Rasgrp1, RAS guanyl-releasing protein 1 in Mus musculus

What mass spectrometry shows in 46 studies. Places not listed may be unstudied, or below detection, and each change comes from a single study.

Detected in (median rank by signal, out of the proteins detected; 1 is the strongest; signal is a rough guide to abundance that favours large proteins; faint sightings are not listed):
• γδT17 cells | rank 1900 of 6100 (1 study)
• thalamus | rank 2700 of 8800 (1 study)
• cerebral cortex | rank 2500 of 6900 (4 studies, 860 to 4200)
• prefrontal cortex | rank 2800 of 6200 (3 studies, 2700 to 3900)
• hippocampus | rank 2800 of 5900 (16 studies, middle half 2500 to 3700)
• striatum | rank 3400 of 8300 (2 studies, 2700 to 4000)
• hypothalamus | rank 3700 of 6300 (1 study)
• brain | rank 3700 of 6400 (12 studies, middle half 2700 to 4600)
• lung tumor | rank 3600 of 5500 (1 study)
• T cells | rank 4600 of 7400 (1 study)
• Th2 cells | rank 4500 of 7100 (1 study)

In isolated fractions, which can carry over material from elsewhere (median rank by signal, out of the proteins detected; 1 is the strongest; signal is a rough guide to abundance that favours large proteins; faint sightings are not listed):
• cerebral cortex, synaptoneurosomes | rank 1600 of 8600 (1 study)

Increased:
• 4 weeks vs 1 week of age [brain of C57BL/6J mice]: 2.5-fold (n=9)
• FOXK1 overexpression vs empty vector, both activated with CD3/CD28 for 48 h [primary CD4+ T cells from mice transduced with a Foxk1 vector vs primary CD4+ T cells from mice transduced with an empty vector]: 1.7-fold (n=4)
• PD184352 (2 uM) vs no inhibitor, both GP33-stimulated for 24 h [CD8 T cells sorted from lymph nodes of P14 TCR-transgenic mice after in vitro peptide stimulation]: 2-fold (n=3)

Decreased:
• CD3/CD28 activation for 24 h vs non-stimulated, empty vector [primary CD4+ T cells from mice transduced with an empty vector]: 1.6-fold (n=4)
• CD3/CD28 activation for 48 h vs non-stimulated, empty vector [primary CD4+ T cells from mice transduced with an empty vector]: 1.8-fold (n=4)
• IL-1β and IL-23 (psoriatic) vs IL-7 alone (homeostatic) [in vitro-expanded IL-17-producing γδ T cells from mouse lymph nodes]: 1.8-fold (n=12)

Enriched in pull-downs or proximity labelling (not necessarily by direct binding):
• Homer1 intrabody-TurboID vs control TurboID [biotinylated proteins captured from hippocampal CA1 pyramidal neurons of mice]: 3.7-fold (n=4)
• PSD-targeted TurboID vs no TurboID [streptavidin pull-downs from somatosensory cortex of Sim1-Cre mice (layer 5 PT neurons)]: 2.9-fold (n=2)